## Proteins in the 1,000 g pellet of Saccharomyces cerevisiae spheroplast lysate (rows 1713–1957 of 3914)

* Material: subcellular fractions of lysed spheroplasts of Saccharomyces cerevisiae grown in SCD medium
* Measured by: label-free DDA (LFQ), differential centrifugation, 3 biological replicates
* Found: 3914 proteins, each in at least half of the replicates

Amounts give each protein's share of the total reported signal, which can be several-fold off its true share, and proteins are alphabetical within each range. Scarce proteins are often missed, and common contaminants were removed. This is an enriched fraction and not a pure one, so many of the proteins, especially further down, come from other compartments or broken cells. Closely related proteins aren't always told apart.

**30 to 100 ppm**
gene,accession,protein,usual location
ACE2,P21192,Metallothionein expression activator,nucleus
ADE2,P21264,Phosphoribosylaminoimidazole carboxylase,
ADE4,P04046,Amidophosphoribosyltransferase,
AGP1,P25376,General amino acid permease AGP1,cell membrane
AIM21,P40563,Altered inheritance of mitochondria protein 21,cytoplasm and cytoskeleton
AIM25,P47140,Altered inheritance rate of mitochondria protein 25,mitochondrion
AKR1,P39010,Palmitoyltransferase AKR1,early endosome membrane and Golgi
AMD1,P15274,AMP deaminase,
APN1,P22936,Apurinic-apyrimidinic endonuclease 1,nucleus
APS1,P35181,AP-1 complex subunit sigma-1,cytoplasm and nucleus
ARA1,P38115,D-arabinose dehydrogenase [NAD(P)+] heavy chain,cytoplasm
ARD1,P07347,N-terminal acetyltransferase A complex catalytic subunit ARD1,cytoplasm
ARE1,P25628,Sterol O-acyltransferase 1,endoplasmic reticulum
ARG2,P40360,"Amino-acid acetyltransferase, mitochondrial",mitochondrion
ARO7,P32178,Chorismate mutase,cytoplasm
ATG42,P38109,Vacuolar serine-type carboxypeptidase ATG42,vacuole
ATP25,Q03153,"ATPase synthesis protein 25, mitochondrial",mitochondrion
AVT3,P36062,Vacuolar amino acid transporter 3,vacuole
AVT4,P50944,Vacuolar amino acid transporter 4,vacuole
AVT7,P40501,Vacuolar amino acid transporter 7,vacuole
BNI5,P53890,Bud neck protein 5,cytoplasm and bud neck
BUD21,Q08492,U3 small nucleolar RNA-associated protein 16,nucleus and nucleolus
BUD22,Q04347,Bud site selection protein 22,nucleus
CAP2,P13517,F-actin-capping protein subunit beta,cytoplasm and cytoskeleton
CAT5,P41735,"5-demethoxyubiquinone hydroxylase, mitochondrial",mitochondrion
CBC2,Q08920,Nuclear cap-binding protein subunit 2,nucleus and cytoplasm
CCR4,P31384,CCR4-Not complex 3'-5'-exoribonuclease subunit Ccr4,cytoplasm and nucleus
CCS1,P40202,Superoxide dismutase 1 copper chaperone,cytoplasm and mitochondrion
CDC28,P00546,Cyclin-dependent kinase 1,
CDC37,P06101,Hsp90 co-chaperone Cdc37,cytoplasm
CDC9,P04819,DNA ligase 1,mitochondrion and nucleus
CFT1,Q06632,Protein CFT1,nucleus
CHD1,P32657,Chromo domain-containing protein 1,nucleus
CHS1,P08004,Chitin synthase 1,cell membrane
CHS5,Q12114,Chitin biosynthesis protein CHS5,Golgi
CKB2,P38930,Casein kinase II subunit beta',
CMC1,P36064,COX assembly mitochondrial protein,mitochondrion
COQ11,Q05892,MIOREX complex component 2,mitochondrion
COX20,Q04935,"Cytochrome c oxidase assembly protein COX20, mitochondrial",mitochondrion
COY1,P34237,Protein CASP,Golgi
CSG2,P35206,Mannosyl phosphorylinositol ceramide synthase regulatory protein CSG2,endoplasmic reticulum
CTR1,P49573,Copper transport protein CTR1,cell membrane
CTR9,P89105,RNA polymerase-associated protein CTR9,nucleus and nucleoplasm
CTS1,P29029,Endochitinase,secreted and cell wall
DBP10,Q12389,ATP-dependent RNA helicase DBP10,nucleus and nucleolus
DIE2,P50076,"Dol-P-Glc:Glc(2)Man(9)GlcNAc(2)-PP-Dol alpha-1,2-glucosyltransferase",endoplasmic reticulum
DIS3,Q08162,Exosome complex exonuclease DIS3,cytoplasm and mitochondrion
DNF1,P32660,Phospholipid-transporting ATPase DNF1,cell membrane and endosome membrane
DNF2,Q12675,Phospholipid-transporting ATPase DNF2,cell membrane
DSL1,P53847,Protein transport protein DSL1,endoplasmic reticulum
EAP1,P36041,Protein EAP1,cytoplasm
EFG1,Q3E705,rRNA-processing protein EFG1,nucleus and nucleolus
EFM5,P53200,Protein-lysine N-methyltransferase EFM5,cytoplasm
EGO2,Q3E830,Protein EGO2,
EMW1,P42842,Essential for maintenance of the cell wall protein 1,cytoplasm and nucleus
END3,P39013,Actin cytoskeleton-regulatory complex protein END3,cell membrane and endosome membrane
ENP1,P38333,Essential nuclear protein 1,cytoplasm and nucleus
ENP2,P48234,Ribosome biogenesis protein ENP2,nucleus and nucleolus
EPT1,P22140,Choline/ethanolaminephosphotransferase 1,Golgi
FAA3,P39002,Long-chain-fatty-acid--CoA ligase 3,cell membrane
FCF1,Q05498,rRNA-processing protein FCF1,nucleus and nucleolus
FCF2,Q12035,rRNA-processing protein FCF2,nucleus and nucleolus
FES1,P38260,Hsp70 nucleotide exchange factor FES1,cytoplasm
FET4,P40988,Low-affinity Fe(2+) transport protein,membrane
FHL1,P39521,Pre-rRNA-processing protein FHL1,nucleus
FLC1,Q08967,Flavin carrier protein 1,endoplasmic reticulum
FLC3,P53121,Putative flavin carrier protein 3,endoplasmic reticulum
FMP42,Q04991,Protein FMP42,vacuole
FOL1,P53848,Folic acid synthesis protein FOL1,mitochondrion
GCD10,P41814,tRNA (adenine(58)-N(1))-methyltransferase non-catalytic subunit TRM6,nucleus
GCD14,P46959,tRNA (adenine(58)-N(1))-methyltransferase catalytic subunit TRM61,nucleus
GCD2,P12754,Translation initiation factor eIF2B subunit delta,cytoplasm and cytosol
GCD7,P32502,Translation initiation factor eIF2B subunit beta,cytoplasm and cytosol
GCS1,P35197,ADP-ribosylation factor GTPase-activating protein GCS1,cytoplasm and mitochondrion
GIP4,P39732,GLC7-interacting protein 4,cytoplasm
GOS1,P38736,Golgi SNAP receptor complex member 1,Golgi
GPA2,P10823,Guanine nucleotide-binding protein alpha-2 subunit,cell membrane
GPI10,P30777,GPI mannosyltransferase 3,endoplasmic reticulum
HEH2,Q03281,Inner nuclear membrane protein HEH2,nucleus
HEM2,P05373,Delta-aminolevulinic acid dehydratase,
HFA1,P32874,"Acetyl-CoA carboxylase, mitochondrial",mitochondrion
HNM1,P19807,Choline transporter,membrane
HRD3,Q05787,ERAD-associated E3 ubiquitin-protein ligase component HRD3,endoplasmic reticulum
HRR25,P29295,Casein kinase I homolog HRR25,cytoplasm and nucleus
HSF1,P10961,Heat shock transcription factor,nucleus
HTD2,P38790,"Hydroxyacyl-thioester dehydratase type 2, mitochondrial",mitochondrion
IBA57,P47158,"Iron-sulfur cluster assembly factor IBA57, mitochondrial",mitochondrion
IML1,P47170,Vacuolar membrane-associated protein IML1,vacuole
IML2,P47031,Inclusion body clearance protein IML2,cytoplasm and nucleus
INP54,Q08227,"Phosphatidylinositol 4,5-bisphosphate 5-phosphatase INP54",endoplasmic reticulum
IOC3,P43596,ISWI one complex protein 3,nucleus
IRE1,P32361,Serine/threonine-protein kinase/endoribonuclease IRE1,endoplasmic reticulum
IRR1,P40541,Cohesin subunit SCC3,nucleus and chromosome
ISA2,Q12425,Iron-sulfur assembly protein 2,mitochondrion
IZH1,Q03419,ADIPOR-like receptor IZH1,endoplasmic reticulum
JSN1,P47135,Protein JSN1,
KEX1,P09620,Pheromone-processing carboxypeptidase KEX1,Golgi
LAA2,P32788,Clathrin adapter accessory protein LAA2,cytoplasmic vesicle and clathrin-coated vesicle
LAM6,Q08001,Membrane-anchored lipid-binding protein LAM6,endoplasmic reticulum
LCL2,Q08045,Long chronological lifespan protein 2,
LDO45,P40218,Lipid droplet organization protein LDO45,endoplasmic reticulum and lipid droplet
LEO1,P38439,RNA polymerase-associated protein LEO1,nucleus and nucleoplasm
LSB3,P43603,LAS seventeen-binding protein 3,cytoplasm
LSG1,P53145,Large subunit GTPase 1,cytoplasm
LST8,P41318,Target of rapamycin complex subunit LST8,cell membrane and vacuole
LYS9,P38999,"Saccharopine dehydrogenase [NADP(+), L-glutamate-forming]",
MAP2,P38174,Methionine aminopeptidase 2,cytoplasm
MCA1,Q08601,Metacaspase-1,cytoplasm and nucleus
MCM2,P29469,DNA replication licensing factor MCM2,nucleus
MCT1,Q12283,"Malonyl CoA-acyl carrier protein transacylase, mitochondrial",mitochondrion
MDG1,P53885,Signal transduction protein MDG1,cell membrane
MDH2,P22133,"Malate dehydrogenase, cytoplasmic",cytoplasm
MDL1,P33310,"ATP-dependent permease MDL1, mitochondrial",mitochondrion
MEH1,Q02205,Protein MEH1,vacuole
MFB1,Q04922,Mitochondrial F-box protein MFB1,mitochondrion
MIX17,Q03667,Mitochondrial intermembrane space cysteine motif-containing protein MIX17,mitochondrion
MLP2,P40457,Protein MLP2,nucleus and cytoplasm
MOB1,P40484,DBF2 kinase activator protein MOB1,cytoplasm and nucleus
MRC1,P25588,Mediator of replication checkpoint protein 1,nucleus
MRI1,Q06489,Methylthioribose-1-phosphate isomerase,cytoplasm and nucleus
MRS1,P07266,Mitochondrial RNA-splicing protein MRS1,mitochondrion
MRS4,P23500,Mitochondrial RNA-splicing protein MRS4,mitochondrion
MSF1,P08425,"Phenylalanine--tRNA ligase, mitochondrial",mitochondrion
MSH1,P25846,"DNA mismatch repair protein MSH1, mitochondrial",mitochondrion
MSK1,P32048,"Lysine--tRNA ligase, mitochondrial",mitochondrion
MSM1,P22438,"Methionine--tRNA ligase, mitochondrial",mitochondrion
MSS18,P08593,Protein MSS18,mitochondrion
MST1,P07236,"Threonine--tRNA ligase, mitochondrial",mitochondrion
MTC1,P47018,Maintenance of telomere capping protein 1,cytoplasm and cytoplasmic vesicle
NAB6,Q03735,RNA-binding protein NAB6,cytoplasm
NAT1,P12945,N-terminal acetyltransferase A complex subunit NAT1,cytoplasm
NHP10,Q03435,Non-histone protein 10,nucleus
NMA1,Q06178,Nicotinamide/nicotinic acid mononucleotide adenylyltransferase 1,cytoplasm and nucleus
NOB1,Q08444,20S-pre-rRNA D-site endonuclease NOB1,cytoplasm and nucleus
NOC4,Q06512,Nucleolar complex protein 4,nucleus and nucleolus
NOT3,P06102,General negative regulator of transcription subunit 3,cytoplasm and nucleus
OMA1,P36163,Mitochondrial metalloendopeptidase OMA1,mitochondrion
OPI1,P21957,Transcriptional repressor OPI1,endoplasmic reticulum and nucleus
OSW7,P43611,Outer spore wall protein 7,
PAN1,P32521,Actin cytoskeleton-regulatory complex protein PAN1,cell membrane and endosome membrane
PBP2,P38151,PAB1-binding protein 2,nucleus
PDC5,P16467,Pyruvate decarboxylase isozyme 2,cytoplasm and nucleus
PDX3,P38075,Pyridoxamine 5'-phosphate oxidase,mitochondrion
PEP1,P32319,Vacuolar protein sorting/targeting protein VPS10,Golgi and prevacuolar compartment membrane
PEP3,P27801,Vacuolar membrane protein PEP3,vacuole
PET100,P38958,"Protein PET100, mitochondrial",mitochondrion
PET112,P33893,"Glutamyl-tRNA(Gln) amidotransferase subunit B, mitochondrial",mitochondrion
PFF1,P38244,Vacuolar membrane protease,vacuole
PFY1,P07274,Profilin,cytoplasm and cytoskeleton
PGA1,P53896,GPI mannosyltransferase 2 subunit PGA1,endoplasmic reticulum
PGM1,P33401,Phosphoglucomutase 1,cytoplasm
PIB2,P53191,Glutamine sensor PIB2,vacuole
PMT3,P47190,Dolichyl-phosphate-mannose--protein mannosyltransferase 3,endoplasmic reticulum
PRP45,P28004,Pre-mRNA-processing protein 45,nucleus
PST1,Q12355,Cell wall mannoprotein PST1,cell membrane and secreted
RAX1,Q08760,Bud site selection protein RAX1,cell membrane and bud neck
REX4,Q08237,RNA exonuclease 4,nucleus
RFA1,P22336,Replication factor A protein 1,nucleus
RFA2,P26754,Replication factor A protein 2,nucleus
RFA3,P26755,Replication factor A protein 3,nucleus
RFC3,P38629,Replication factor C subunit 3,nucleus
RMD8,P43620,Sporulation protein RMD8,membrane
RNA14,P25298,mRNA 3'-end-processing protein RNA14,nucleus and cytoplasm
ROK1,P45818,ATP-dependent RNA helicase ROK1,nucleus and nucleolus
RPC11,Q04307,DNA-directed RNA polymerase III subunit RPC10,nucleus and nucleolus
RPD3,P32561,Histone deacetylase RPD3,cytoplasm and nucleus
RPF1,P38805,Ribosome production factor 1,nucleus and nucleolus
RPH1,P39956,DNA damage-responsive transcriptional repressor RPH1,nucleus
RRG9,P40156,"Required for respiratory growth protein 9, mitochondrial",mitochondrion
RRP40,Q08285,Exosome complex component RRP40,cytoplasm and nucleus
RRP7,P25368,Ribosomal RNA-processing protein 7,nucleus and nucleolus
RSC30,P38781,Chromatin structure-remodeling complex protein RSC30,nucleus
RSC58,Q07979,Chromatin structure-remodeling complex protein RSC58,nucleus
RTS1,P38903,Serine/threonine-protein phosphatase 2A 56 kDa regulatory subunit delta isoform,cytoplasm and nucleus
RTT102,P53330,Regulator of Ty1 transposition protein 102,nucleus
RXT2,P38255,Transcriptional regulatory protein RXT2,nucleus
SAS3,P34218,Histone acetyltransferase SAS3,nucleus
SDH4,P37298,"Succinate dehydrogenase [ubiquinone] cytochrome b small subunit, mitochondrial",mitochondrion
SDO1,Q07953,Ribosome maturation protein SDO1,cytoplasm and nucleus
SEC1,P30619,Protein transport protein SEC1,
SEC39,Q12745,Protein transport protein SEC39,endoplasmic reticulum
SEC65,P29478,Signal recognition particle subunit SEC65,cytoplasm
SEC7,P11075,ADP-ribosylation factor guanine nucleotide-exchange factor SEC7,cytoplasm and Golgi
SEM1,O94742,26S proteasome complex subunit SEM1,
SER3,P40054,D-3-phosphoglycerate dehydrogenase 1,
SFB2,P53953,SED5-binding protein 2,cytoplasm and Golgi
SFB3,P38810,SED5-binding protein 3,cytoplasm and Golgi
SHE2,P36068,SWI5-dependent HO expression protein 2,cytoplasm and nucleus
SLA2,P33338,Protein SLA2,cell membrane and cytoplasm
SLM1,P40485,"Phosphatidylinositol 4,5-bisphosphate-binding protein SLM1",cell membrane
SLM4,P38247,Protein SLM4,vacuole
SLM5,P25345,"Asparagine--tRNA ligase, mitochondrial",mitochondrion
SNF1,P06782,Carbon catabolite-derepressing protein kinase,cytoplasm and nucleus
SNF2,P22082,Transcription regulatory protein SNF2,nucleus
SNX3,Q08826,Sorting nexin-3,cytoplasm and Golgi
SPA2,P23201,Protein SPA2,cell tip
SPT10,P35208,Protein SPT10,
SPT6,P23615,Transcription elongation factor SPT6,nucleus and chromosome
SRP14,P38985,Signal recognition particle subunit SRP14,cytoplasm and nucleus
SRP68,P38687,Signal recognition particle subunit SRP68,cytoplasm and nucleus
STE23,Q06010,A-factor-processing enzyme,membrane
STO1,P34160,Nuclear cap-binding protein complex subunit 1,nucleus and cytoplasm
STU2,P46675,Protein STU2,cytoplasm and cytoskeleton
SWD2,P36104,COMPASS component SWD2,nucleus and chromosome
SWI4,P25302,Regulatory protein SWI4,
SYG1,P40528,Protein SYG1,cell membrane
SYH1,Q02875,SMY2 homolog 2,cytoplasm
SYP1,P25623,Suppressor of yeast profilin deletion,bud neck
TAF12,Q03761,SAGA complex/transcription factor TFIID complex subunit TAF12,nucleus
TIM18,Q08749,Mitochondrial import inner membrane translocase subunit TIM18,mitochondrion
TIP20,P33891,Protein transport protein TIP20,endoplasmic reticulum
TPD3,P31383,Protein phosphatase PP2A regulatory subunit A,
TPS1,Q00764,"Alpha,alpha-trehalose-phosphate synthase [UDP-forming] 56 kDa subunit",cytoplasm
TRM82,Q03774,tRNA (guanine-N(7)-)-methyltransferase non-catalytic subunit TRM82,nucleus
TY1B-LR3,P0C2I6,Transposon Ty1-LR3 Gag-Pol polyprotein,cytoplasm and nucleus
UBC13,P52490,Ubiquitin-conjugating enzyme E2 13,
UME1,Q03010,Transcriptional regulatory protein UME1,cytoplasm and nucleus
USA1,Q03714,U1 SNP1-associating protein 1,endoplasmic reticulum
UTP11,P34247,U3 small nucleolar RNA-associated protein 11,nucleus and nucleolus
UTP23,Q12339,rRNA-processing protein UTP23,mitochondrion and nucleus
UTP25,P40498,U3 small nucleolar RNA-associated protein 25,nucleus and nucleolus
VAM3,Q12241,Syntaxin VAM3,vacuole
VNX1,P42839,Low affinity vacuolar monovalent cation/H(+) antiporter,vacuole
VPS13,Q07878,Intermembrane lipid transfer protein VPS13,endosome membrane and mitochondrion
VPS29,P38759,Vacuolar protein sorting-associated protein 29,
VPS64,Q03944,Vacuolar protein sorting-associated protein 64,endoplasmic reticulum
VSB1,P53273,Vacuolar basic amino acid transporter VSB1,vacuole
WHI3,P34761,Protein WHI3,
XDJ1,P39102,DnaJ protein homolog XDJ1,mitochondrion
YDL124W,Q07551,NADPH-dependent alpha-keto amide reductase,cytoplasm and nucleus
YDR286C,Q05530,Glutaredoxin-like protein YDR286C,
YEH1,Q07804,Sterol esterase 1,lipid droplet and membrane
YEH2,Q07950,Sterol esterase 2,cell membrane
YFR018C,P43599,Uncharacterized protein YFR018C,
YGR021W,P53212,Probable transcriptional regulatory protein HAH1,mitochondrion
YGR026W,P53217,Uncharacterized membrane protein YGR026W,cell membrane
YIP4,P53093,Protein YIP4,Golgi
YNK1,P36010,Nucleoside diphosphate kinase,cytoplasm and mitochondrion
YNL134C,P53912,Uncharacterized protein YNL134C,
YNR040W,P53736,Uncharacterized protein YNR040W,
YPR011C,Q12251,Uncharacterized mitochondrial carrier YPR011C,mitochondrion
YPR098C,Q06089,Uncharacterized mitochondrial outer membrane protein YPR098C,mitochondrion
YPR148C,Q06523,Uncharacterized protein YPR148C,cytoplasm
YPT10,P38146,GTP-binding protein YPT10,cell membrane and vesicle
YRB2,P40517,Ran-specific GTPase-activating protein 2,nucleus